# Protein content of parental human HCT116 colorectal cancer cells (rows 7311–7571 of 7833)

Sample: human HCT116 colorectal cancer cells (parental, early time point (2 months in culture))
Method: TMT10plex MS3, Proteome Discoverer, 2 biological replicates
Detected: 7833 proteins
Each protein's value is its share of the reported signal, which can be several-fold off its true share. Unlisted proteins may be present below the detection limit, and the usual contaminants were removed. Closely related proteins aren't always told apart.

Zinc finger protein 124 (ZNF124); 1.8 ppm, found in 1 of 2
P2X purinoceptor 4 (P2RX4); 1.8 ppm, found in 1 of 2
AP-3 complex subunit sigma-2 (AP3S2); 1.8 ppm
RCC1 and BTB domain-containing protein 1 (RCBTB1); 1.8 ppm
Zinc finger and BTB domain-containing protein 5 (ZBTB5); 1.8 ppm, found in 1 of 2
SWI/SNF-related matrix-associated actin-dependent regulator of chromatin subfamily D member 3 (SMARCD3); 1.8 ppm
Zinc finger protein 100 (ZNF100); 1.8 ppm
Ankyrin repeat domain-containing protein 16 (ANKRD16); 1.8 ppm, found in 1 of 2
5'-AMP-activated protein kinase subunit beta-2 (PRKAB2); 1.8 ppm, found in 1 of 2
Centrosomal protein of 89 kDa (CEP89); 1.8 ppm, found in 1 of 2
Ankyrin-2 (ANK2); 1.8 ppm
Mitochondrial coenzyme A diphosphatase NUDT8 (NUDT8); 1.8 ppm, found in 1 of 2
1-acyl-sn-glycerol-3-phosphate acyltransferase delta (AGPAT4); 1.8 ppm, found in 1 of 2
TATA box-binding protein-associated factor RNA polymerase I subunit D (TAF1D); 1.8 ppm, found in 1 of 2
ETS domain-containing protein Elk-1 (ELK1); 1.8 ppm
Vasculin-like protein 1 (GPBP1L1); 1.8 ppm
Mothers against decapentaplegic homolog 1 (SMAD1); 1.8 ppm
Ral guanine nucleotide dissociation stimulator-like 2 (RGL2); 1.8 ppm
Suppressor of tumorigenicity 7 protein (ST7); 1.8 ppm, found in 1 of 2
DNA-binding protein inhibitor ID-3 (ID3); 1.8 ppm
Tumor necrosis factor receptor superfamily member 1A (TNFRSF1A); 1.8 ppm
Pre-mRNA-processing factor 40 homolog B (PRPF40B); 1.8 ppm
Ubinuclein-2 (UBN2); 1.8 ppm, found in 1 of 2
Protein jagged-1 (JAG1); 1.8 ppm, found in 1 of 2
Myb-related protein B (MYBL2); 1.8 ppm, found in 1 of 2
ER lumen protein-retaining receptor 3 (KDELR3); 1.8 ppm, found in 1 of 2
TBC1 domain family member 8 (TBC1D8); 1.8 ppm
ADP-ribosylation factor-like protein 6 (ARL6); 1.8 ppm, found in 1 of 2
Ubiquitin carboxyl-terminal hydrolase 30 (USP30); 1.8 ppm
Cdc42 effector protein 2 (CDC42EP2); 1.8 ppm
Ras-related protein Rab-37 (RAB37); 1.7 ppm, found in 1 of 2
Zinc finger E-box-binding homeobox 1 (ZEB1); 1.7 ppm, found in 1 of 2
Semaphorin-3A (SEMA3A); 1.7 ppm
Cathepsin L2 (CTSV); 1.7 ppm, found in 1 of 2
UDP-GalNAc:beta-1,3-N-acetylgalactosaminyltransferase 2 (B3GALNT2); 1.7 ppm, found in 1 of 2
Zinc fingers and homeoboxes protein 3 (ZHX3); 1.7 ppm
Transcription factor MafK (MAFK); 1.7 ppm, found in 1 of 2
E3 ubiquitin-protein ligase RFWD3 (RFWD3); 1.7 ppm
E3 ubiquitin-protein ligase TRIM62 (TRIM62); 1.7 ppm, found in 1 of 2
Peptide chain release factor 1, mitochondrial (MTRF1); 1.7 ppm, found in 1 of 2
5-azacytidine-induced protein 2 (AZI2); 1.7 ppm
F-box/WD repeat-containing protein 5 (FBXW5); 1.7 ppm
M-phase-specific PLK1-interacting protein (MPLKIP); 1.7 ppm, found in 1 of 2
Rho guanine nucleotide exchange factor 10-like protein (ARHGEF10L); 1.7 ppm
Protein phosphatase PTC7 homolog (PPTC7); 1.7 ppm
Heat shock factor protein 2 (HSF2); 1.7 ppm
RANBP2-like and GRIP domain-containing protein 8 (RGPD8); 1.7 ppm
Ecto-NOX disulfide-thiol exchanger 2 (ENOX2); 1.7 ppm
Transcription factor Sp4 (SP4); 1.7 ppm, found in 1 of 2
Phospholipid phosphatase 3 (PLPP3); 1.7 ppm
Ribosomal protein S6 kinase delta-1 (RPS6KC1); 1.7 ppm, found in 1 of 2
SS18-like protein 2 (SS18L2); 1.7 ppm, found in 1 of 2
Proto-oncogene vav (VAV1); 1.7 ppm, found in 1 of 2
Katanin-interacting protein (KATNIP); 1.7 ppm, found in 1 of 2
Circadian locomoter output cycles protein kaput (CLOCK); 1.7 ppm
Cytohesin-2 (CYTH2); 1.7 ppm, found in 1 of 2
Polypeptide N-acetylgalactosaminyltransferase 10 (GALNT10); 1.7 ppm
Ras-related protein Rab-4B (RAB4B); 1.7 ppm
Zinc finger protein 761 (ZNF761); 1.7 ppm, found in 1 of 2
Transmembrane and coiled-coil domains protein 1 (TMCC1); 1.7 ppm, found in 1 of 2
Mpv17-like protein 2 (MPV17L2); 1.7 ppm
Ubiquitin carboxyl-terminal hydrolase CYLD (CYLD); 1.7 ppm, found in 1 of 2
F-box/LRR-repeat protein 2 (FBXL2); 1.7 ppm
Protein DENND6A (DENND6A); 1.6 ppm
Runt-related transcription factor 2 (RUNX2); 1.6 ppm, found in 1 of 2
Centromere protein R (ITGB3BP); 1.6 ppm, found in 1 of 2
Apoptosis-stimulating of p53 protein 1 (PPP1R13B); 1.6 ppm, found in 1 of 2
Myotubularin-related protein 13 (SBF2); 1.6 ppm
TBC1 domain family member 12 (TBC1D12); 1.6 ppm, found in 1 of 2
Transmembrane channel-like protein 6 (TMC6); 1.6 ppm, found in 1 of 2
GPI ethanolamine phosphate transferase 3, catalytic subunit (PIGO); 1.6 ppm
GTP-binding protein 2 (GTPBP2); 1.6 ppm
Serine/threonine-protein kinase Nek6 (NEK6); 1.6 ppm, found in 1 of 2
Bridge-like lipid transfer protein family member 1 (BLTP1); 1.6 ppm
Zinc finger protein 250 (ZNF250); 1.6 ppm, found in 1 of 2
Nascent polypeptide-associated complex subunit alpha-2 (NACA2); 1.6 ppm, found in 1 of 2
TBC1 domain family member 14 (TBC1D14); 1.6 ppm, found in 1 of 2
UL16-binding protein 3 (ULBP3); 1.6 ppm, found in 1 of 2
Torsin-2A (TOR2A); 1.6 ppm
LIM and calponin homology domains-containing protein 1 (LIMCH1); 1.6 ppm
Centrosomal P4.1-associated protein (CPAP); 1.6 ppm, found in 1 of 2
Embigin (EMB); 1.6 ppm, found in 1 of 2
Zinc finger protein with KRAB and SCAN domains 3 (ZKSCAN3); 1.6 ppm, found in 1 of 2
Zinc finger FYVE domain-containing protein 26 (ZFYVE26); 1.6 ppm, found in 1 of 2
Polypeptide N-acetylgalactosaminyltransferase 4 (GALNT4); 1.6 ppm
Ras-related protein Rab-9B (RAB9B); 1.6 ppm, found in 1 of 2
Ras-related protein Rab-6D (RAB6D); 1.6 ppm
Refilin-B (RFLNB); 1.6 ppm, found in 1 of 2
Trafficking kinesin-binding protein 2 (TRAK2); 1.6 ppm, found in 1 of 2
Probable splicing factor YJU2B (YJU2B); 1.6 ppm
Polypeptide N-acetylgalactosaminyltransferase 3 (GALNT3); 1.6 ppm, found in 1 of 2
Endoplasmic reticulum membrane adapter protein XK (XK); 1.6 ppm, found in 1 of 2
N-acylethanolamine-hydrolyzing acid amidase (NAAA); 1.6 ppm, found in 1 of 2
Homeobox protein MSX-2 (MSX2); 1.5 ppm, found in 1 of 2
tRNA pseudouridine synthase Pus10 (PUS10); 1.5 ppm, found in 1 of 2
Structure-specific endonuclease subunit EME1 (EME1); 1.5 ppm, found in 1 of 2
ADP-ribosylation factor-like protein 4A (ARL4A); 1.5 ppm, found in 1 of 2
ADP-ribosylation factor-like protein 4C (ARL4C); 1.5 ppm, found in 1 of 2
NF-kappa-B inhibitor epsilon (NFKBIE); 1.5 ppm, found in 1 of 2
Transforming growth factor beta-2 proprotein (TGFB2); 1.5 ppm
Insulin-like growth factor-binding protein 6 (IGFBP6); 1.5 ppm
Spectrin beta chain, non-erythrocytic 4 (SPTBN4); 1.5 ppm, found in 1 of 2
Ribitol 5-phosphate transferase FKRP (FKRP); 1.5 ppm, found in 1 of 2
NAD-dependent protein deacetylase sirtuin-2 (SIRT2); 1.5 ppm, found in 1 of 2
Constitutive coactivator of PPAR-gamma-like protein 2 (FAM120C); 1.5 ppm, found in 1 of 2
Calcium/calmodulin-dependent protein kinase kinase 1 (CAMKK1); 1.5 ppm, found in 1 of 2
TBC domain-containing protein kinase-like protein (TBCK); 1.5 ppm, found in 1 of 2
Rap1 GTPase-activating protein 2 (RAP1GAP2); 1.5 ppm
Ankyrin repeat domain-containing protein 36B (ANKRD36B); 1.5 ppm
Zinc finger and BTB domain-containing protein 17 (ZBTB17); 1.5 ppm, found in 1 of 2
High affinity cAMP-specific and IBMX-insensitive 3',5'-cyclic phosphodiesterase 8A (PDE8A); 1.5 ppm, found in 1 of 2
Granule associated Rac and RHOG effector protein 1 (GARRE1); 1.5 ppm
DNA annealing helicase and endonuclease ZRANB3 (ZRANB3); 1.5 ppm
Pleckstrin homology domain-containing family J member 1 (PLEKHJ1); 1.5 ppm, found in 1 of 2
Mitochondrial transcription rescue factor 1 (MTRES1); 1.5 ppm, found in 1 of 2
Cysteine and histidine-rich protein 1 (CYHR1); 1.5 ppm, found in 1 of 2
Zinc finger and BTB domain-containing protein 41 (ZBTB41); 1.5 ppm, found in 1 of 2
Dol-P-Man:Man(5)GlcNAc(2)-PP-Dol alpha-1,3-mannosyltransferase (ALG3); 1.5 ppm, found in 1 of 2
Protein DGCR6L (DGCR6L); 1.4 ppm
Interferon-related developmental regulator 1 (IFRD1); 1.4 ppm, found in 1 of 2
Endogenous retroviral envelope protein HEMO (ERVMER34-1); 1.4 ppm
SRC kinase signaling inhibitor 1 (SRCIN1); 1.4 ppm, found in 1 of 2
Metal transporter CNNM4 (CNNM4); 1.4 ppm, found in 1 of 2
Homeobox protein Hox-B8 (HOXB8); 1.4 ppm, found in 1 of 2
Arf-GAP with SH3 domain, ANK repeat and PH domain-containing protein 3 (ASAP3); 1.4 ppm, found in 1 of 2
Macrophage immunometabolism regulator (MACIR); 1.4 ppm, found in 1 of 2
cGMP-dependent 3',5'-cyclic phosphodiesterase (PDE2A); 1.4 ppm
Zinc finger protein 444 (ZNF444); 1.4 ppm, found in 1 of 2
Neutral amino acid transporter 9 (SLC38A9); 1.4 ppm, found in 1 of 2
cGMP-inhibited 3',5'-cyclic phosphodiesterase 3B (PDE3B); 1.4 ppm
G2/M phase-specific E3 ubiquitin-protein ligase (G2E3); 1.4 ppm
Choline/ethanolamine kinase (CHKB); 1.4 ppm, found in 1 of 2
Kinesin-like protein KIF16B (KIF16B); 1.4 ppm
Ephrin type-B receptor 3 (EPHB3); 1.4 ppm, found in 1 of 2
Protein fantom (RPGRIP1L); 1.4 ppm, found in 1 of 2
Nuclear receptor subfamily 1 group D member 1 (NR1D1); 1.4 ppm, found in 1 of 2
Intraflagellar transport protein 46 homolog (IFT46); 1.4 ppm, found in 1 of 2
Zinc finger protein 557 (ZNF557); 1.4 ppm, found in 1 of 2
Bridge-like lipid transfer protein family member 2 (BLTP2); 1.4 ppm, found in 1 of 2
Tumor suppressor ARF (CDKN2A); 1.4 ppm, found in 1 of 2
Death effector domain-containing protein (DEDD); 1.4 ppm
Myosin light chain 1/3, skeletal muscle isoform (MYL1); 1.4 ppm, found in 1 of 2
Leukocyte receptor cluster member 9 (LENG9); 1.4 ppm, found in 1 of 2
E3 ubiquitin-protein ligase SIAH1 (SIAH1); 1.4 ppm, found in 1 of 2
E3 ubiquitin-protein ligase SMURF1 (SMURF1); 1.4 ppm
Disco-interacting protein 2 homolog C (DIP2C); 1.3 ppm, found in 1 of 2
Probable phospholipid-transporting ATPase IIB (ATP9B); 1.3 ppm, found in 1 of 2
Ryanodine receptor 3 (RYR3); 1.3 ppm, found in 1 of 2
Glycerol-3-phosphate acyltransferase 2, mitochondrial (GPAT2); 1.3 ppm, found in 1 of 2
Glycerol-3-phosphate acyltransferase 1, mitochondrial (GPAM); 1.3 ppm, found in 1 of 2
RILP-like protein 2 (RILPL2); 1.3 ppm, found in 1 of 2
Guanine nucleotide exchange factor subunit RIC1 (RIC1); 1.3 ppm
Bone morphogenetic protein receptor type-1A (BMPR1A); 1.3 ppm, found in 1 of 2
Sorting nexin-13 (SNX13); 1.3 ppm, found in 1 of 2
Overexpressed in colon carcinoma 1 protein (OCC1); 1.3 ppm, found in 1 of 2
Semaphorin-6B (SEMA6B); 1.3 ppm, found in 1 of 2
AP-5 complex subunit zeta-1 (AP5Z1); 1.3 ppm, found in 1 of 2
Sulfate transporter (SLC26A2); 1.3 ppm, found in 1 of 2
Kelch-like protein 22 (KLHL22); 1.3 ppm, found in 1 of 2
Caspase-4 (CASP4); 1.3 ppm, found in 1 of 2
Transmembrane protein 50B (TMEM50B); 1.3 ppm
Guanine nucleotide exchange protein SMCR8 (SMCR8); 1.3 ppm, found in 1 of 2
Phosphoglycerate kinase 2 (PGK2); 1.3 ppm
Zinc finger protein 791 (ZNF791); 1.3 ppm, found in 1 of 2
Heterogeneous nuclear ribonucleoprotein C-like 3 (HNRNPCL3); 1.3 ppm
Ankyrin repeat and SOCS box protein 13 (ASB13); 1.3 ppm, found in 1 of 2
Axin-2 (AXIN2); 1.3 ppm, found in 1 of 2
Tumor-associated calcium signal transducer 2 (TACSTD2); 1.3 ppm, found in 1 of 2
Microtubule-associated serine/threonine-protein kinase 4 (MAST4); 1.2 ppm, found in 1 of 2
Receptor-type tyrosine-protein phosphatase gamma (PTPRG); 1.2 ppm, found in 1 of 2
Brefeldin A-inhibited guanine nucleotide-exchange protein 3 (ARFGEF3); 1.2 ppm, found in 1 of 2
Mesoderm induction early response protein 2 (MIER2); 1.2 ppm
Tuftelin (TUFT1); 1.2 ppm, found in 1 of 2
Polypeptide N-acetylgalactosaminyltransferase 5 (GALNT5); 1.2 ppm, found in 1 of 2
Inositol hexakisphosphate and diphosphoinositol-pentakisphosphate kinase 1 (PPIP5K1); 1.2 ppm
Transcription factor SOX-13 (SOX13); 1.2 ppm, found in 1 of 2
Protein Aster-A (GRAMD1A); 1.2 ppm, found in 1 of 2
Coiled-coil and C2 domain-containing protein 2A (CC2D2A); 1.2 ppm, found in 1 of 2
Ubiquitin-conjugating enzyme E2 D4 (UBE2D4); 1.2 ppm, found in 1 of 2
tRNA N(3)-cytidine methyltransferase METTL6 (METTL6); 1.2 ppm, found in 1 of 2
Zinc finger protein 440 (ZNF440); 1.2 ppm, found in 1 of 2
Endosome-associated-trafficking regulator 1 (ENTR1); 1.2 ppm
Protein FAM53C (FAM53C); 1.2 ppm, found in 1 of 2
Peptide chain release factor 1-like, mitochondrial (MTRF1L); 1.2 ppm, found in 1 of 2
F-BAR domain only protein 1 (FCHO1); 1.2 ppm, found in 1 of 2
tRNA (uracil-5-)-methyltransferase homolog B (TRMT2B); 1.2 ppm, found in 1 of 2
Putative nuclear envelope pore membrane protein POM 121B (POM121B); 1.2 ppm, found in 1 of 2
Protein arginine N-methyltransferase 6 (PRMT6); 1.2 ppm, found in 1 of 2
5-phosphohydroxy-L-lysine phospho-lyase (PHYKPL); 1.2 ppm, found in 1 of 2
Vesicle-associated membrane protein 2 (VAMP2); 1.2 ppm, found in 1 of 2
Probable ribonuclease ZC3H12C (ZC3H12C); 1.2 ppm
RAS guanyl-releasing protein 2 (RASGRP2); 1.2 ppm, found in 1 of 2
Myeloid cell surface antigen CD33 (CD33); 1.2 ppm, found in 1 of 2
SMC5-SMC6 complex localization factor protein 1 (SLF1); 1.2 ppm, found in 1 of 2
ADP-ribosylhydrolase ARH1 (ADPRH); 1.2 ppm
DNA dC->dU-editing enzyme APOBEC-3G (APOBEC3G); 1.2 ppm
Retinoic acid receptor alpha (RARA); 1.2 ppm, found in 1 of 2
GA-binding protein subunit beta-2 (GABPB2); 1.2 ppm, found in 1 of 2
Probable E3 ubiquitin-protein ligase HECTD4 (HECTD4); 1.2 ppm
Thymidine kinase 2, mitochondrial (TK2); 1.2 ppm
INO80 complex subunit B (INO80B); 1.1 ppm, found in 1 of 2
Zinc finger protein 385B (ZNF385B); 1.1 ppm, found in 1 of 2
FSD1-like protein (FSD1L); 1.1 ppm
Calcium-independent phospholipase A2-gamma (PNPLA8); 1.1 ppm, found in 1 of 2
Protein phosphatase Slingshot homolog 2 (SSH2); 1.1 ppm, found in 1 of 2
Glutaredoxin-2, mitochondrial (GLRX2); 1.1 ppm, found in 1 of 2
F-box/LRR-repeat protein 14 (FBXL14); 1.1 ppm, found in 1 of 2
C2 domain-containing protein 3 (C2CD3); 1.1 ppm, found in 1 of 2
Protein C3orf33 (C3orf33); 1.1 ppm
Lysosomal acid lipase/cholesteryl ester hydrolase (LIPA); 1.1 ppm, found in 1 of 2
Rho guanine nucleotide exchange factor 28 (ARHGEF28); 1.1 ppm, found in 1 of 2
Zinc finger protein 397 (ZNF397); 1.1 ppm
HLA class II histocompatibility antigen, DRB1 beta chain (HLA-DRB1); 1.1 ppm
Pleckstrin homology-like domain family B member 3 (PHLDB3); 1.1 ppm, found in 1 of 2
Cyclic AMP-dependent transcription factor ATF-3 (ATF3); 1.1 ppm, found in 1 of 2
Vasorin (VASN); 1.1 ppm, found in 1 of 2
TOX high mobility group box family member 2 (TOX2); 1.1 ppm, found in 1 of 2
Leucine repeat adapter protein 25 (FAM89B); 1.1 ppm, found in 1 of 2
Pecanex-like protein 3 (PCNX3); 1.1 ppm, found in 1 of 2
START domain-containing protein 10 (STARD10); 1.1 ppm, found in 1 of 2
Cellular tumor antigen p53 (TP53); 1.1 ppm, found in 1 of 2
Zinc finger protein 2 (ZNF2); 1.1 ppm, found in 1 of 2
Centromere protein T (CENPT); 1.1 ppm
Septin-5 (SEPTIN5); 1.1 ppm, found in 1 of 2
Kelch repeat and BTB domain-containing protein 7 (KBTBD7); 1.1 ppm, found in 1 of 2
Sodium- and chloride-dependent glycine transporter 1 (SLC6A9); 1.1 ppm, found in 1 of 2
Protein OSCP1 (OSCP1); 1.1 ppm
Ninein (NIN); 1 ppm, found in 1 of 2
Transmembrane protein 134 (TMEM134); 1 ppm, found in 1 of 2
Protein AF-17 (MLLT6); 1 ppm
Voltage-dependent L-type calcium channel subunit beta-3 (CACNB3); 1 ppm, found in 1 of 2
Nucleoside diphosphate-linked moiety X motif 6 (NUDT6); 1 ppm
Phosphatidylcholine:ceramide cholinephosphotransferase 1 (SGMS1); 1 ppm, found in 1 of 2
Oligophrenin-1 (OPHN1); 1 ppm, found in 1 of 2
Protein THEMIS2 (THEMIS2); 1 ppm, found in 1 of 2
AT-rich interactive domain-containing protein 3B (ARID3B); 1 ppm
Krueppel-like factor 13 (KLF13); 1 ppm, found in 1 of 2
Inhibitor of growth protein 2 (ING2); 1 ppm, found in 1 of 2
DEP domain-containing protein 1A (DEPDC1); 1 ppm, found in 1 of 2
Sorting nexin-29 (SNX29); 1 ppm
SNF-related serine/threonine-protein kinase (SNRK); 1 ppm, found in 1 of 2
Low-density lipoprotein receptor-related protein 6 (LRP6); 0.99 ppm, found in 1 of 2
Proline and serine-rich protein 1 (PROSER1); 0.99 ppm, found in 1 of 2
Voltage-dependent calcium channel beta subunit-associated regulatory protein (CBARP); 0.98 ppm, found in 1 of 2
GRB10-interacting GYF protein 1 (GIGYF1); 0.98 ppm, found in 1 of 2
Transcription elongation factor A protein-like 8 (TCEAL8); 0.98 ppm, found in 1 of 2
Kinase suppressor of Ras 1 (KSR1); 0.98 ppm, found in 1 of 2
Zinc finger protein 700 (ZNF700); 0.97 ppm, found in 1 of 2
Protein mono-ADP-ribosyltransferase PARP8 (PARP8); 0.97 ppm, found in 1 of 2
Actin remodeling regulator NHS (NHS); 0.96 ppm
G patch domain and ankyrin repeat-containing protein 1 (GPANK1); 0.96 ppm, found in 1 of 2
Insulin-like growth factor 1 receptor (IGF1R); 0.95 ppm, found in 1 of 2
ER membrane protein complex subunit 9 (EMC9); 0.95 ppm, found in 1 of 2
Rap1 GTPase-activating protein 1 (RAP1GAP); 0.95 ppm, found in 1 of 2
Zinc finger protein 225 (ZNF225); 0.95 ppm, found in 1 of 2
Protein kinase C eta type (PRKCH); 0.95 ppm, found in 1 of 2
DNA repair protein RAD51 homolog 2 (RAD51B); 0.95 ppm, found in 1 of 2
Tetratricopeptide repeat protein 7B (TTC7B); 0.94 ppm
RNA-binding E3 ubiquitin-protein ligase MEX3C (MEX3C); 0.94 ppm
Centrosomal protein of 57 kDa (CEP57); 0.94 ppm, found in 1 of 2
Beta-1,4-galactosyltransferase 3 (B4GALT3); 0.94 ppm